# Proteome of unstimulated wild-type mouse CD4+ T cells from spleen and lymph nodes (rows 1–210 of 7367)

CD4+ T cells were isolated from the spleen and lymph nodes of wild-type mice and analysed without any stimulation. They are the resting controls in a study of Foxk1, a forkhead-family transcription factor linked to the control of metabolism, and of its role in T cell activation through the CD3/CD28 receptors.

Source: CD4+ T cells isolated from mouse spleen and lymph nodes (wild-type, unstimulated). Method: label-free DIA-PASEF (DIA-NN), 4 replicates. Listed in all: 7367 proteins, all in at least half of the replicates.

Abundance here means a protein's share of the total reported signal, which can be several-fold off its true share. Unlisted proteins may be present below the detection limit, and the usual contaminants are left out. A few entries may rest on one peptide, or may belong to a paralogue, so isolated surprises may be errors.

Histone H3.3C (H3-5/H3c1/H3c2/…) [P02301]: 1.3%; Histone H4 (H4c1) [P62806]: 0.97%; Histone H1.5 (H1-5) [P43276]: 0.77%; Core histone macro-H2A.1 (Macroh2a1) [Q9QZQ8]: 0.58%; Acidic leucine-rich nuclear phosphoprotein 32 family member A (Anp32a) [O35381]: 0.54%; Histone H1.2 (H1-2) [P15864]: 0.53%; Histone H2A.Z (H2az1/H2az2) [P0C0S6]: 0.49%; High mobility group protein B2 (Hmgb2) [P30681]: 0.44%; Vimentin (Vim) [P20152]: 0.43%.
Actin, cytoplasmic 1 (Actb) [P60710]: 0.43%; Ras-related C3 botulinum toxin substrate 2 (Rac2) [Q05144]: 0.4%; Heat shock protein HSP 90-beta (Hsp90ab1) [P11499]: 0.37%; Moesin (Msn) [P26041]: 0.37%; Elongation factor 1-alpha 1 (Eef1a1) [P10126]: 0.36%; Pyruvate kinase PKM (Pkm) [P52480]: 0.36%; Histone H1.0 (H1-0) [P10922]: 0.36%; Malate dehydrogenase, cytoplasmic (Mdh1) [P14152]: 0.36%; Heat shock cognate 71 kDa protein (Hspa8) [P63017]: 0.35%.
14-3-3 protein zeta/delta (Ywhaz) [P63101]: 0.34%; Heterogeneous nuclear ribonucleoproteins A2/B1 (Hnrnpa2b1) [O88569]: 0.34%; Coactosin-like protein (Cotl1) [Q9CQI6]: 0.33%; Heterogeneous nuclear ribonucleoprotein U (Hnrnpu) [Q8VEK3]: 0.29%; Polypyrimidine tract-binding protein 1 (Ptbp1) [P17225]: 0.28%; Macrophage migration inhibitory factor (Mif) [P34884]: 0.28%; Histone H2B type 1-F/J/L (H2bc7/H2bc9/H2bc4) [P10853]: 0.27%; Translation machinery-associated protein 7 (Tma7) [Q8K003]: 0.26%; L-lactate dehydrogenase A chain (Ldha) [P06151]: 0.26%.
Coronin-1A (Coro1a) [O89053]: 0.26%; Lamin-B1 (Lmnb1) [P14733]: 0.25%; Histone H2A type 2-B (H2ac21) [Q64522]: 0.25%; Elongation factor 2 (Eef2) [P58252]: 0.25%; Serine/arginine-rich splicing factor 3 (Srsf3) [P84104]: 0.25%; GTPase IMAP family member 4 (Gimap4) [Q99JY3]: 0.25%; Protein disulfide-isomerase A3 (Pdia3) [P27773]: 0.24%; High mobility group protein B1 (Hmgb1) [P63158]: 0.24%; ATP synthase F(1) complex subunit alpha, mitochondrial (Atp5f1a) [Q03265]: 0.23%.
Citrate synthase, mitochondrial (Cs) [Q9CZU6]: 0.23%; ADP/ATP translocase 2 (Slc25a5) [P51881]: 0.23%; Alpha-enolase (Eno1) [P17182]: 0.23%; Small ribosomal subunit protein eS12 (Rps12) [P63323]: 0.22%; Small ribosomal subunit protein eS1 (Rps3a) [P97351]: 0.21%; Nucleoside diphosphate kinase A (Nme1) [P15532]: 0.21%; Small ribosomal subunit protein eS25 (Rps25) [P62852]: 0.21%; Histone H2A type 1-B (H2ac4/H2ac6/H2ac7/…) [C0HKE1]: 0.21%; Large ribosomal subunit protein uL2 (Rpl8) [P62918]: 0.2%.
Small ribosomal subunit protein uS11 (Rps14) [P62264]: 0.19%; Transketolase (Tkt) [P40142]: 0.19%; Sorcin (Sri) [Q6P069]: 0.19%; Glyceraldehyde-3-phosphate dehydrogenase (Gapdh) [P16858]: 0.19%; Signal peptidase complex subunit 2 (Spcs2) [Q9CYN2]: 0.19%; RNA-binding protein EWS (Ewsr1) [Q61545]: 0.19%; Small ribosomal subunit protein eS7 (Rps7) [P62082]: 0.18%; Alpha globin 1 (Hba-a1) [Q91VB8]: 0.18%; Alpha-actinin-1 (Actn1) [Q7TPR4]: 0.18%.
Heterogeneous nuclear ribonucleoprotein M (Hnrnpm) [Q9D0E1]: 0.17%; Lamina-associated polypeptide 2, isoforms beta/delta/epsilon/gamma (Tmpo) [Q61029]: 0.17%; WD repeat-containing protein 1 (Wdr1) [O88342]: 0.17%; Tropomyosin alpha-3 chain (Tpm3) [D3Z6I8]: 0.17%; Myosin-9 (Myh9) [Q8VDD5]: 0.17%; Cofilin-1 (Cfl1) [P18760]: 0.17%; Transgelin-2 (Tagln2) [Q9WVA4]: 0.16%; Large ribosomal subunit protein uL11 (Rpl12) [P35979]: 0.16%; Peptidyl-prolyl cis-trans isomerase A (Ppia) [P17742]: 0.16%.
Small ribosomal subunit protein uS12 (Rps23) [P62267]: 0.16%; Annexin A6 (Anxa6) [P14824]: 0.16%; Heterogeneous nuclear ribonucleoprotein F (Hnrnpf) [Q9Z2X1]: 0.16%; ATP synthase F(1) complex catalytic subunit beta, mitochondrial (Atp5f1b) [P56480]: 0.16%; Small ribosomal subunit protein eS6 (Rps6) [P62754]: 0.16%; GTP-binding nuclear protein Ran (Ran) [P62827]: 0.16%; Aldo-keto reductase family 1 member B1 (Akr1b1) [P45376]: 0.16%; Deoxynucleoside triphosphate triphosphohydrolase SAMHD1 (Samhd1) [Q60710]: 0.16%; Tropomyosin beta chain (Tpm2) [P58774]: 0.16%.
Heterochromatin protein 1-binding protein 3 (Hp1bp3) [Q3TEA8]: 0.15%; Beta-2-microglobulin (B2m) [P01887]: 0.15%; Plastin-2 (Lcp1) [Q61233]: 0.15%; Pyrin and HIN domain-containing protein 1 (Pyhin1) [Q8BV49]: 0.15%; Ubiquitin-ribosomal protein eS31 fusion protein (Rps27a) [P62983]: 0.15%; Lymphocyte-specific protein 1 (Lsp1) [P19973]: 0.15%; Large ribosomal subunit protein uL23 (Rpl23a) [P62751]: 0.15%; Myosin light chain 1/3, skeletal muscle isoform (Myl1) [P05977]: 0.15%; Delta(14)-sterol reductase LBR (Lbr) [Q3U9G9]: 0.15%.
Ras-related protein Rap-1b (Rap1b) [Q99JI6]: 0.15%; Treacle protein (Tcof1) [O08784]: 0.15%; Heterogeneous nuclear ribonucleoprotein D0 (Hnrnpd) [Q60668]: 0.14%; Aldo-keto reductase family 1, member B10 (aldose reductase) (Akr1b10) [G5E895]: 0.14%; Large ribosomal subunit protein uL24 (Rpl26) [P61255]: 0.14%; Serine/arginine-rich splicing factor 7 (Srsf7) [Q8BL97]: 0.14%; Na(+)/H(+) exchange regulatory cofactor NHE-RF1 (Nherf1) [P70441]: 0.14%; Fructose-bisphosphate aldolase A (Aldoa) [P05064]: 0.14%; Small ribosomal subunit protein uS4 (Rps9) [Q6ZWN5]: 0.14%.
Filamin-A (Flna) [Q8BTM8]: 0.14%; Thioredoxin (Txn) [P10639]: 0.14%; Actin-related protein 2 (Actr2) [P61161]: 0.14%; SH3 domain-binding glutamic acid-rich-like protein 3 (Sh3bgrl3) [Q91VW3]: 0.14%; Nucleophosmin (Npm1) [Q61937]: 0.14%; Histone deacetylase 1 (Hdac1) [O09106]: 0.14%; Histone H1.3 (H1-3) [P43277]: 0.13%; Adenylyl cyclase-associated protein 1 (Cap1) [P40124]: 0.13%; Lupus La protein homolog (Ssb) [P32067]: 0.13%.
Small ribosomal subunit protein eS4 (Rps4x) [P62702]: 0.13%; Heterogeneous nuclear ribonucleoprotein L (Hnrnpl) [Q8R081]: 0.13%; Malate dehydrogenase, mitochondrial (Mdh2) [P08249]: 0.13%; Thy-1 membrane glycoprotein (Thy1) [P01831]: 0.13%; Profilin-1 (Pfn1) [P62962]: 0.13%; Ferritin light chain 1 (Ftl1) [P29391]: 0.13%; Aconitate hydratase, mitochondrial (Aco2) [Q99KI0]: 0.12%; PC4 and SFRS1-interacting protein (Psip1) [Q99JF8]: 0.12%; Heterogeneous nuclear ribonucleoprotein K (Hnrnpk) [P61979]: 0.12%.
Peroxiredoxin-1 (Prdx1) [P35700]: 0.12%; Transaldolase (Taldo1) [Q93092]: 0.12%; Protein RCC2 (Rcc2) [Q8BK67]: 0.12%; Tubulin alpha-4A chain (Tuba4a) [P68368]: 0.12%; Histone H1.4 (H1-4) [P43274]: 0.12%; Ubiquitin-conjugating enzyme E2 L3 (Ube2l3) [P68037]: 0.12%; Large ribosomal subunit protein uL15 (Rpl27a) [P14115]: 0.12%; Nucleolin (Ncl) [P09405]: 0.12%; Endoplasmic reticulum chaperone BiP (Hspa5) [P20029]: 0.12%.
Heat shock protein HSP 90-alpha (Hsp90aa1) [P07901]: 0.12%; Large ribosomal subunit protein eL15 (Rpl15) [Q9CZM2]: 0.11%; Galectin-1 (Lgals1) [P16045]: 0.11%; Large ribosomal subunit protein uL30 (Rpl7) [P14148]: 0.11%; Calreticulin (Calr) [P14211]: 0.11%; Splicing factor, proline- and glutamine-rich (Sfpq) [Q8VIJ6]: 0.11%; Actin-related protein 2/3 complex subunit 4 (Arpc4) [P59999]: 0.11%; 60 kDa heat shock protein, mitochondrial (Hspd1) [P63038]: 0.11%; Annexin A5 (Anxa5) [P48036]: 0.11%.
Adenosylhomocysteinase (Ahcy) [P50247]: 0.11%; Cytochrome b-c1 complex subunit Rieske, mitochondrial (Uqcrfs1) [Q9CR68]: 0.11%; Immunoglobulin heavy constant mu (Ighm) [P01872]: 0.11%; Small ribosomal subunit protein uS3 (Rps3) [P62908]: 0.11%; T-complex protein 1 subunit theta (Cct8) [P42932]: 0.11%; Small ribosomal subunit protein uS13 (Rps18) [P62270]: 0.11%; Proteasome subunit alpha type-1 (Psma1) [Q9R1P4]: 0.11%; F-actin-capping protein subunit beta (Capzb) [P47757]: 0.11%; Serine/arginine-rich splicing factor 1 (Srsf1) [Q6PDM2]: 0.11%.
Ubiquitin-like modifier-activating enzyme 1 (Uba1) [Q02053]: 0.11%; Chloride intracellular channel protein 1 (Clic1) [Q9Z1Q5]: 0.11%; Probable ATP-dependent RNA helicase DDX5 (Ddx5) [Q61656]: 0.11%; Small ubiquitin-related modifier 2 (Sumo2) [P61957]: 0.1%; Large ribosomal subunit protein eL30 (Rpl30) [P62889]: 0.1%; Actin-related protein 3 (Actr3) [Q99JY9]: 0.1%; Parkinson disease protein 7 homolog (Park7) [Q99LX0]: 0.1%; Argininosuccinate synthase (Ass1) [P16460]: 0.1%; LIM and SH3 domain protein 1 (Lasp1) [Q61792]: 0.1%.
14-3-3 protein eta (Ywhah) [P68510]: 0.1%; Calponin-2 (Cnn2) [Q08093]: 0.1%; Pro-interleukin-16 (Il16) [O54824]: 0.1%; Actin-related protein 2/3 complex subunit 2 (Arpc2) [Q9CVB6]: 0.1%; Dynein, axonemal, heavy chain 7B (Dnah7b) [A0A087WPC9]: 0.1%; Proteasome activator complex subunit 2 (Psme2) [P97372]: 0.1%; Superoxide dismutase [Cu-Zn] (Sod1) [P08228]: 0.1%; Small ribosomal subunit protein eS8 (Rps8) [P62242]: 0.1%; Large ribosomal subunit protein eL8 (Rpl7a) [P12970]: 0.1%.
Thymosin beta-4 (Tmsb4x) [P20065]: 0.099%; Large ribosomal subunit protein eL27 (Rpl27) [P61358]: 0.099%; Small ribosomal subunit protein RACK1 (Rack1) [P68040]: 0.099%; Non-POU domain-containing octamer-binding protein (Nono) [Q99K48]: 0.097%; Macrophage-capping protein (Capg) [P24452]: 0.097%; RNA-binding protein 14 (Rbm14) [Q8C2Q3]: 0.097%; SAP domain-containing ribonucleoprotein (Sarnp) [Q9D1J3]: 0.097%; Proteasome activator complex subunit 1 (Psme1) [P97371]: 0.096%; Small nuclear ribonucleoprotein G (Snrpg) [P62309]: 0.096%.
Large ribosomal subunit protein eL42 (Rpl36a) [P83882]: 0.095%; Small ribosomal subunit protein uS19 (Rps15) [P62843]: 0.095%; Large ribosomal subunit protein uL3 (Rpl3) [P27659]: 0.094%; Mitogen-activated protein kinase kinase kinase 19 (Map3k19) [E9Q3S4]: 0.094%; Poly(rC)-binding protein 1 (Pcbp1) [P60335]: 0.093%; Protein mago nashi homolog (Magoh/Magohb) [P61327]: 0.093%; Heterogeneous nuclear ribonucleoprotein A3 (Hnrnpa3) [Q8BG05]: 0.093%; Prelamin-A/C (Lmna) [P48678]: 0.092%; ATP-dependent RNA helicase A (Dhx9) [O70133]: 0.092%.
Peroxiredoxin-5, mitochondrial (Prdx5) [P99029]: 0.091%; Nucleolar protein 58 (Nop58) [Q6DFW4]: 0.091%; Myosin light polypeptide 6 (Myl6) [Q60605]: 0.091%; 3-ketoacyl-CoA thiolase, mitochondrial (Acaa2) [Q8BWT1]: 0.091%; Large ribosomal subunit protein eL18 (Rpl18) [P35980]: 0.089%; Large ribosomal subunit protein eL31 (Rpl31) [P62900]: 0.089%; Large ribosomal subunit protein uL29 (Rpl35) [Q6ZWV7]: 0.089%; GTP-binding protein (Ifi47) [Q61635]: 0.089%; Small ribosomal subunit protein uS15 (Rps13) [P62301]: 0.088%.
Non-selective voltage-gated ion channel VDAC2 (Vdac2) [Q60930]: 0.088%; Large ribosomal subunit protein eL22 (Rpl22) [P67984]: 0.088%; Large ribosomal subunit protein eL28 (Rpl28) [P41105]: 0.087%; Large ribosomal subunit protein uL22 (Rpl17) [Q9CPR4]: 0.087%; Cytochrome c, somatic (Cycs) [P62897]: 0.087%; Ubiquitin-conjugating enzyme E2 N (Ube2n) [P61089]: 0.087%; Eukaryotic translation initiation factor 1A, X-chromosomal (Eif1ax) [Q8BMJ3]: 0.087%; Talin-1 (Tln1) [P26039]: 0.087%; 10 kDa heat shock protein, mitochondrial (Hspe1) [Q64433]: 0.087%.
Large ribosomal subunit protein eL34 (Rpl34) [Q9D1R9]: 0.086%; Rho GDP-dissociation inhibitor 1 (Arhgdia) [Q99PT1]: 0.086%; Ezrin (Ezr) [P26040]: 0.086%; Rho GDP-dissociation inhibitor 2 (Arhgdib) [Q61599]: 0.085%; Tubulin beta-4B chain (Tubb4b) [P68372]: 0.085%; Large ribosomal subunit protein eL13 (Rpl13) [P47963]: 0.085%; Large ribosomal subunit protein uL10 (Rplp0) [P14869]: 0.085%; H/ACA ribonucleoprotein complex subunit 1 (Gar1) [Q9CY66]: 0.085%; LIM domain-containing protein 2 (Limd2) [Q8BGB5]: 0.085%.
Nuclear autoantigen Sp-100 (Sp100) [O35892]: 0.084%; Pre-mRNA-processing factor 19 (Prpf19) [Q99KP6]: 0.084%; Hepatoma-derived growth factor (Hdgf) [P51859]: 0.084%; Serine/arginine-rich splicing factor 6 (Srsf6) [Q3TWW8]: 0.084%; Small ribosomal subunit protein uS10 (Rps20) [P60867]: 0.083%; Small ribosomal subunit protein uS5 (Rps2) [P25444]: 0.083%; Poly(rC)-binding protein 2 (Pcbp2) [Q61990]: 0.083%; Histone H1.1 (H1-1) [P43275]: 0.083%; Nuclear pore complex protein Nup85 (Nup85) [Q8R480]: 0.083%.
Small ribosomal subunit protein uS17 (Rps11) [P62281]: 0.082%; Acidic leucine-rich nuclear phosphoprotein 32 family member B (Anp32b) [Q9EST5]: 0.082%; Large ribosomal subunit protein uL5 (Rpl11) [Q9CXW4]: 0.082%.

Chromatin proteins dominate the top of the list: core and linker histones, macroH2A.1 and HMGB2. That fits small quiescent lymphocytes, which have a large nucleus and little cytoplasm. Leukocyte-restricted proteins such as Rac2, coronin-1A and the lymphocyte GTPase Gimap4 also rank high, along with coactosin-like protein and glycolytic enzymes like pyruvate kinase and lactate dehydrogenase A. The preparation is not pure: skeletal-muscle actin and myosin-4, the epithelial keratin 19, serum albumin and beta-globin rank above several of these T-cell proteins, pointing to carry-over from other tissues and blood.